== Equus caballus MRPS30 mitochondrial ribosomal protein S30 ==

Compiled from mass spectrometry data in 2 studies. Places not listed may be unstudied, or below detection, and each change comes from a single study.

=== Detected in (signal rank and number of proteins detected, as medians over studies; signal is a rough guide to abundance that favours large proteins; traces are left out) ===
- left ventricle	rank 1700 of 3600 (2 studies, 710 to 2700)
- left atrium	rank 1800 of 3800 (2 studies, 920 to 2600)
- right atrium	rank 2000 of 3900 (2 studies, 930 to 3100)
- right ventricle	rank 2600 of 4600 (1 study)